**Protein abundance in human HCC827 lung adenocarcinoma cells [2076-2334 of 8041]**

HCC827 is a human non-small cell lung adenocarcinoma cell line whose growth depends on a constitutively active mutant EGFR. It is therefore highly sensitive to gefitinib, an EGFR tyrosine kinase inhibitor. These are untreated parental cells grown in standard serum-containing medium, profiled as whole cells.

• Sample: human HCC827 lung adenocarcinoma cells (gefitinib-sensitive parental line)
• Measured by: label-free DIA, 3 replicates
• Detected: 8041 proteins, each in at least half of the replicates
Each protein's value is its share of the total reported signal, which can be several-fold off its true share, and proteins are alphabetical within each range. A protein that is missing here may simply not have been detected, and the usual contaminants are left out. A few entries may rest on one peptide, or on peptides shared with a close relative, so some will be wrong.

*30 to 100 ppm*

| gene | protein id | name |
| --- | --- | --- |
| ABCC1 | P33527 | Multidrug resistance-associated protein 1 |
| ACACA | Q13085 | Acetyl-CoA carboxylase 1 |
| ACAD9 | Q9H845 | Complex I assembly factor ACAD9, mitochondrial |
| ACADM | P11310 | Medium-chain specific acyl-CoA dehydrogenase, mitochondrial |
| ACSF2 | Q96CM8 | Medium-chain acyl-CoA ligase ACSF2, mitochondrial |
| ADA | P00813 | Adenosine deaminase |
| ADGRE5 | P48960 | Adhesion G protein-coupled receptor E5 |
| AFG2A | Q8NB90 | ATPase family gene 2 protein homolog A |
| AGO2 | Q9UKV8 | Protein argonaute-2 |
| AGPAT2 | O15120 | 1-acyl-sn-glycerol-3-phosphate acyltransferase beta |
| AIP | O00170 | AH receptor-interacting protein |
| AKAP8L | Q9ULX6 | A-kinase anchor protein 8-like |
| ANKHD1 | Q8IWZ3 | Ankyrin repeat and KH domain-containing protein 1 |
| ANXA11 | P50995 | Annexin A11 |
| ARF4 | P18085 | ADP-ribosylation factor 4 |
| ARF6 | P62330 | ADP-ribosylation factor 6 |
| ARL6IP4 | Q66PJ3 | ADP-ribosylation factor-like protein 6-interacting protein 4 |
| ARPC3 | O15145 | Actin-related protein 2/3 complex subunit 3 |
| ARPC5L | Q9BPX5 | Actin-related protein 2/3 complex subunit 5-like protein |
| ARRB1 | P49407 | Beta-arrestin-1 |
| ASH2L | Q9UBL3 | Set1/Ash2 histone methyltransferase complex subunit ASH2 |
| ATRX | P46100 | Transcriptional regulator ATRX |
| BAG6 | P46379 | Large proline-rich protein BAG6 |
| BCAR1 | P56945 | Breast cancer anti-estrogen resistance protein 1 |
| BCKDHB | P21953 | 2-oxoisovalerate dehydrogenase subunit beta, mitochondrial |
| BOP1 | Q14137 | Ribosome biogenesis protein BOP1 |
| BORCS6 | Q96GS4 | BLOC-1-related complex subunit 6 |
| BPTF | Q12830 | Nucleosome-remodeling factor subunit BPTF |
| BRAT1 | Q6PJG6 | Integrator complex assembly factor BRAT1 |
| BUB1B | O60566 | Mitotic checkpoint serine/threonine-protein kinase BUB1 beta |
| C8orf82 | Q6P1X6 | UPF0598 protein C8orf82 |
| CACTIN | Q8WUQ7 | Splicing factor Cactin |
| CALD1 | Q05682 | Caldesmon |
| CAMSAP3 | Q9P1Y5 | Calmodulin-regulated spectrin-associated protein 3 |
| CBS | P35520 | Cystathionine beta-synthase |
| CD151 | P48509 | CD151 antigen |
| CD63 | P08962 | CD63 antigen |
| CDH1 | P12830 | Cadherin-1 |
| CDK5RAP3 | Q96JB5 | CDK5 regulatory subunit-associated protein 3 |
| CDKN2AIP | Q9NXV6 | CDKN2A-interacting protein |
| CDV3 | Q9UKY7 | Protein CDV3 homolog |
| CFB | P00751 | Complement factor B |
| CHCHD6 | Q9BRQ6 | MICOS complex subunit MIC25 |
| CHMP2A | O43633 | Charged multivesicular body protein 2a |
| CIT | O14578 | Citron Rho-interacting kinase |
| CKAP2L | Q8IYA6 | Cytoskeleton-associated protein 2-like |
| CLIC4 | Q9Y696 | Chloride intracellular channel protein 4 |
| CLMN | Q96JQ2 | Calmin |
| CLPX | O76031 | ATP-dependent clpX-like chaperone, mitochondrial |
| CLTB | P09497 | Clathrin light chain B |
| COPS3 | Q9UNS2 | COP9 signalosome complex subunit 3 |
| COPS4 | Q9BT78 | COP9 signalosome complex subunit 4 |
| COPZ1 | P61923 | Coatomer subunit zeta-1 |
| COQ8A | Q8NI60 | Atypical kinase COQ8A, mitochondrial |
| CSNK1A1 | P48729 | Casein kinase I isoform alpha |
| CST3 | P01034 | Cystatin-C |
| CTR9 | Q6PD62 | RNA polymerase-associated protein CTR9 homolog |
| CUL5 | Q93034 | Cullin-5 |
| DAXX | Q9UER7 | Death domain-associated protein 6 |
| DBNL | Q9UJU6 | Drebrin-like protein |
| DCTN3 | O75935 | Dynactin subunit 3 |
| DDX24 | Q9GZR7 | ATP-dependent RNA helicase DDX24 |
| DDX51 | Q8N8A6 | ATP-dependent RNA helicase DDX51 |
| DFFA | O00273 | DNA fragmentation factor subunit alpha |
| DHRS7 | Q9Y394 | Dehydrogenase/reductase SDR family member 7 |
| DIP2B | Q9P265 | Disco-interacting protein 2 homolog B |
| DNAJA2 | O60884 | DnaJ homolog subfamily A member 2 |
| DTNBP1 | Q96EV8 | Dysbindin |
| EDF1 | O60869 | Endothelial differentiation-related factor 1 |
| EIF1 | P41567 | Eukaryotic translation initiation factor 1 |
| EIF3E | P60228 | Eukaryotic translation initiation factor 3 subunit E |
| ENDOD1 | O94919 | Endonuclease domain-containing 1 protein |
| EPS15 | P42566 | Epidermal growth factor receptor substrate 15 |
| ERLIN2 | O94905 | Erlin-2 |
| ERP44 | Q9BS26 | Endoplasmic reticulum resident protein 44 |
| EVPL | Q92817 | Envoplakin |
| EXOC3 | O60645 | Exocyst complex component 3 |
| F3 | P13726 | Tissue factor |
| FAM136A | Q96C01 | Protein FAM136A |
| FAM162A | Q96A26 | Protein FAM162A |
| FAM91A1 | Q658Y4 | Protein FAM91A1 |
| FDFT1 | P37268 | Squalene synthase |
| FKBP10 | Q96AY3 | Peptidyl-prolyl cis-trans isomerase FKBP10 |
| FKBP15 | Q5T1M5 | FK506-binding protein 15 |
| FKBP8 | Q14318 | Peptidyl-prolyl cis-trans isomerase FKBP8 |
| FRMD8 | Q9BZ67 | FERM domain-containing protein 8 |
| FSCN1 | Q16658 | Fascin |
| GBE1 | Q04446 | 1,4-alpha-glucan-branching enzyme |
| GNAI3 | P08754 | Guanine nucleotide-binding protein G(i) subunit alpha-3 |
| GNL2 | Q13823 | Nucleolar GTP-binding protein 2 |
| GPS1 | Q13098 | COP9 signalosome complex subunit 1 |
| GRIPAP1 | Q4V328 | GRIP1-associated protein 1 |
| GRSF1 | Q12849 | G-rich sequence factor 1 |
| HAT1 | O14929 | Histone acetyltransferase type B catalytic subunit |
| HEATR5B | Q9P2D3 | HEAT repeat-containing protein 5B |
| HEBP2 | Q9Y5Z4 | Heme-binding protein 2 |
| HELLS | Q9NRZ9 | Lymphoid-specific helicase |
| HELZ2 | Q9BYK8 | 3'-5' exoribonuclease HELZ2 |
| HEXA | P06865 | Beta-hexosaminidase subunit alpha |
| HIBADH | P31937 | 3-hydroxyisobutyrate dehydrogenase, mitochondrial |
| HJURP | Q8NCD3 | Holliday junction recognition protein |
| HMGCL | P35914 | Hydroxymethylglutaryl-CoA lyase, mitochondrial |
| HMGCS1 | Q01581 | Hydroxymethylglutaryl-CoA synthase, cytoplasmic |
| HMGN1 | P05114 | Non-histone chromosomal protein HMG-14 |
| HSD17B12 | Q53GQ0 | Very-long-chain 3-oxoacyl-CoA reductase |
| HSPA14 | Q0VDF9 | Heat shock 70 kDa protein 14 |
| ICAM1 | P05362 | Intercellular adhesion molecule 1 |
| IGSF3 | O75054 | Immunoglobulin superfamily member 3 |
| ILKAP | Q9H0C8 | Integrin-linked kinase-associated serine/threonine phosphatase 2C |
| IMP4 | Q96G21 | U3 small nucleolar ribonucleoprotein protein IMP4 |
| INTS1 | Q8N201 | Integrator complex subunit 1 |
| INTS3 | Q68E01 | Integrator complex subunit 3 |
| IRS1 | P35568 | Insulin receptor substrate 1 |
| ISG15 | P05161 | Ubiquitin-like protein ISG15 |
| ITCH | Q96J02 | E3 ubiquitin-protein ligase Itchy homolog |
| ITGAV | P06756 | Integrin alpha-V |
| KCNK1 | O00180 | Potassium channel subfamily K member 1 |
| KCTD9 | Q7L273 | BTB/POZ domain-containing protein KCTD9 |
| KIF22 | Q14807 | Kinesin-like protein KIF22 |
| LAMC1 | P11047 | Laminin subunit gamma-1 |
| LBR | Q14739 | Delta(14)-sterol reductase LBR |
| LMAN1 | P49257 | Protein ERGIC-53 |
| LSG1 | Q9H089 | Large subunit GTPase 1 homolog |
| LSM6 | P62312 | U6 snRNA-associated Sm-like protein LSm6 |
| LUZP1 | Q86V48 | Leucine zipper protein 1 |
| LYPLA1 | O75608 | Acyl-protein thioesterase 1 |
| LYPLA2 | O95372 | Acyl-protein thioesterase 2 |
| LZTFL1 | Q9NQ48 | Leucine zipper transcription factor-like protein 1 |
| MAN2A1 | Q16706 | Alpha-mannosidase 2 |
| MANF | P55145 | Mesencephalic astrocyte-derived neurotrophic factor |
| MAP4K4 | O95819 | Mitogen-activated protein kinase kinase kinase kinase 4 |
| ME2 | P23368 | NAD-dependent malic enzyme, mitochondrial |
| METAP2 | P50579 | Methionine aminopeptidase 2 |
| METTL26 | Q96S19 | Methyltransferase-like 26 |
| MGMT | P16455 | Methylated-DNA--protein-cysteine methyltransferase |
| MON2 | Q7Z3U7 | Protein MON2 homolog |
| MRPL18 | Q9H0U6 | Large ribosomal subunit protein uL18m |
| MRPL3 | P09001 | Large ribosomal subunit protein uL3m |
| MRPS10 | P82664 | Small ribosomal subunit protein uS10m |
| MRPS27 | Q92552 | Small ribosomal subunit protein mS27 |
| MRPS34 | P82930 | Small ribosomal subunit protein mS34 |
| MSH3 | P20585 | DNA mismatch repair protein Msh3 |
| MSTO1 | Q9BUK6 | Protein misato homolog 1 |
| MTCH1 | Q9NZJ7 | Mitochondrial carrier homolog 1 |
| MTCH2 | Q9Y6C9 | Mitochondrial carrier homolog 2 |
| MTPN | P58546 | Myotrophin |
| MUC1 | P15941 | Mucin-1 |
| NACC1 | Q96RE7 | Nucleus accumbens-associated protein 1 |
| NAT10 | Q9H0A0 | RNA cytidine acetyltransferase |
| NBEAL2 | Q6ZNJ1 | Neurobeachin-like protein 2 |
| NELFE | P18615 | Negative elongation factor E |
| NIP7 | Q9Y221 | 60S ribosome subunit biogenesis protein NIP7 homolog |
| NMD3 | Q96D46 | 60S ribosomal export protein NMD3 |
| NNT | Q13423 | NAD(P) transhydrogenase, mitochondrial |
| NPC1 | O15118 | NPC intracellular cholesterol transporter 1 |
| NPM3 | O75607 | Nucleoplasmin-3 |
| NSA2 | O95478 | Ribosome biogenesis protein NSA2 homolog |
| NUCB1 | Q02818 | Nucleobindin-1 |
| NUP88 | Q99567 | Nuclear pore complex protein Nup88 |
| OTULIN | Q96BN8 | Ubiquitin thioesterase otulin |
| OXCT1 | P55809 | Succinyl-CoA:3-ketoacid coenzyme A transferase 1, mitochondrial |
| PCNP | Q8WW12 | PEST proteolytic signal-containing nuclear protein |
| PDCD11 | Q14690 | Protein RRP5 homolog |
| PDSS2 | Q86YH6 | All trans-polyprenyl-diphosphate synthase PDSS2 |
| PGP | A6NDG6 | Glycerol-3-phosphate phosphatase |
| PLEKHF1 | Q96S99 | Pleckstrin homology domain-containing family F member 1 |
| PLP2 | Q04941 | Proteolipid protein 2 |
| PNO1 | Q9NRX1 | RNA-binding protein PNO1 |
| POLR1B | Q9H9Y6 | DNA-directed RNA polymerase I subunit RPA2 |
| PPM1A | P35813 | Protein phosphatase 1A |
| PRMT3 | O60678 | Protein arginine N-methyltransferase 3 |
| PROCR | Q9UNN8 | Endothelial protein C receptor |
| PRP4K | Q13523 | Serine/threonine-protein kinase PRP4 homolog |
| PRPF40A | O75400 | Pre-mRNA-processing factor 40 homolog A |
| PSMD6 | Q15008 | 26S proteasome non-ATPase regulatory subunit 6 |
| PUF60 | Q9UHX1 | Poly(U)-binding-splicing factor PUF60 |
| PURB | Q96QR8 | Transcriptional regulator protein Pur-beta |
| PYM1 | Q9BRP8 | Partner of Y14 and mago |
| RAB12 | Q6IQ22 | Ras-related protein Rab-12 |
| RAB43 | Q86YS6 | Ras-related protein Rab-43 |
| RABGGTA | Q92696 | Geranylgeranyl transferase type-2 subunit alpha |
| RASEF | Q8IZ41 | Ras and EF-hand domain-containing protein |
| RCN3 | Q96D15 | Reticulocalbin-3 |
| REEP6 | Q96HR9 | Receptor expression-enhancing protein 6 |
| RETREG3 | Q86VR2 | Reticulophagy regulator 3 |
| RHEB | Q15382 | GTP-binding protein Rheb |
| RIGI | O95786 | Antiviral innate immune response receptor RIG-I |
| RMDN1 | Q96DB5 | Regulator of microtubule dynamics protein 1 |
| RNF213 | Q63HN8 | E3 ubiquitin-protein ligase RNF213 |
| RNPS1 | Q15287 | RNA-binding protein with serine-rich domain 1 |
| RPAP3 | Q9H6T3 | RNA polymerase II-associated protein 3 |
| RPP14 | O95059 | Ribonuclease P protein subunit p14 |
| RPUSD2 | Q8IZ73 | Pseudouridylate synthase RPUSD2 |
| RRP12 | Q5JTH9 | RRP12-like protein |
| RSBN1 | Q5VWQ0 | Lysine-specific demethylase 9 |
| SBDS | Q9Y3A5 | Ribosome maturation protein SBDS |
| SDCBP | O00560 | Syntenin-1 |
| SDHB | P21912 | Succinate dehydrogenase [ubiquinone] iron-sulfur subunit, mitochondrial |
| SEC11A | P67812 | Signal peptidase complex catalytic subunit SEC11A |
| SEC23IP | Q9Y6Y8 | SEC23-interacting protein |
| SEC24A | O95486 | Protein transport protein Sec24A |
| SEC61A1 | P61619 | Protein transport protein Sec61 subunit alpha isoform 1 |
| SEPTIN9 | Q9UHD8 | Septin-9 |
| SESTD1 | Q86VW0 | SEC14 domain and spectrin repeat-containing protein 1 |
| SLC25A1 | P53007 | Tricarboxylate transport protein, mitochondrial |
| SLC25A13 | Q9UJS0 | Electrogenic aspartate/glutamate antiporter SLC25A13, mitochondrial |
| SLC25A24 | Q6NUK1 | Mitochondrial adenyl nucleotide antiporter SLC25A24 |
| SMG5 | Q9UPR3 | Nonsense-mediated mRNA decay factor SMG5 |
| SNX1 | Q13596 | Sorting nexin-1 |
| SPATS2L | Q9NUQ6 | SPATS2-like protein |
| SRR | Q9GZT4 | Serine racemase |
| SRSF4 | Q08170 | Serine/arginine-rich splicing factor 4 |
| STAG2 | Q8N3U4 | Cohesin subunit SA-2 |
| STX4 | Q12846 | Syntaxin-4 |
| STXBP3 | O00186 | Syntaxin-binding protein 3 |
| SUPT4H1 | P63272 | Transcription elongation factor SPT4 |
| TAOK3 | Q9H2K8 | Serine/threonine-protein kinase TAO3 |
| TASOR | Q9UK61 | Protein TASOR |
| TBC1D23 | Q9NUY8 | TBC1 domain family member 23 |
| TBC1D24 | Q9ULP9 | TBC1 domain family member 24 |
| TBCD | Q9BTW9 | Tubulin-specific chaperone D |
| TCIRG1 | Q13488 | V-type proton ATPase 116 kDa subunit a 3 |
| TCOF1 | Q13428 | Treacle protein |
| TIMM50 | Q3ZCQ8 | Mitochondrial import inner membrane translocase subunit TIM50 |
| TJP1 | Q07157 | Tight junction protein 1 |
| TMED8 | Q6PL24 | Protein TMED8 |
| TMEM70 | Q9BUB7 | Transmembrane protein 70, mitochondrial |
| TNS3 | Q68CZ2 | Tensin-3 |
| TPR | P12270 | Nucleoprotein TPR |
| TRMT5 | Q32P41 | tRNA (guanine(37)-N(1))-methyltransferase |
| TST | Q16762 | Thiosulfate sulfurtransferase |
| TUBGCP2 | Q9BSJ2 | Gamma-tubulin complex component 2 |
| TUBGCP3 | Q96CW5 | Gamma-tubulin complex component 3 |
| TWF1 | Q12792 | Twinfilin-1 |
| TWF2 | Q6IBS0 | Twinfilin-2 |
| TXNDC11 | Q6PKC3 | Thioredoxin domain-containing protein 11 |
| TXNL1 | O43396 | Thioredoxin-like protein 1 |
| U2SURP | O15042 | U2 snRNP-associated SURP motif-containing protein |
| UBAP2L | Q14157 | Ubiquitin-associated protein 2-like |
| UBE2H | P62256 | Ubiquitin-conjugating enzyme E2 H |
| UFM1 | P61960 | Ubiquitin-fold modifier 1 |
| UNC13D | Q70J99 | Protein unc-13 homolog D |
| UNC45A | Q9H3U1 | Protein unc-45 homolog A |
| URI1 | O94763 | Unconventional prefoldin RPB5 interactor 1 |
| VMA12 | Q8N511 | Vacuolar ATPase assembly protein VMA12 |
| VMA21 | Q3ZAQ7 | Vacuolar ATPase assembly integral membrane protein VMA21 |
| VWA8 | A3KMH1 | von Willebrand factor A domain-containing protein 8 |
| WWP1 | Q9H0M0 | NEDD4-like E3 ubiquitin-protein ligase WWP1 |
| XDH | P47989 | Xanthine dehydrogenase/oxidase |
| XPNPEP1 | Q9NQW7 | Xaa-Pro aminopeptidase 1 |
| XPR1 | Q9UBH6 | Solute carrier family 53 member 1 |
| YKT6 | O15498 | Synaptobrevin homolog YKT6 |
| YLPM1 | P49750 | YLP motif-containing protein 1 |
| ZC3H7B | Q9UGR2 | Zinc finger CCCH domain-containing protein 7B |
| ZFYVE16 | Q7Z3T8 | Zinc finger FYVE domain-containing protein 16 |
| ZMYM3 | Q14202 | Zinc finger MYM-type protein 3 |
| ZNF512B | Q96KM6 | Zinc finger protein 512B |
| ZNF706 | Q9Y5V0 | Zinc finger protein 706 |
| ZNRF2 | Q8NHG8 | E3 ubiquitin-protein ligase ZNRF2 |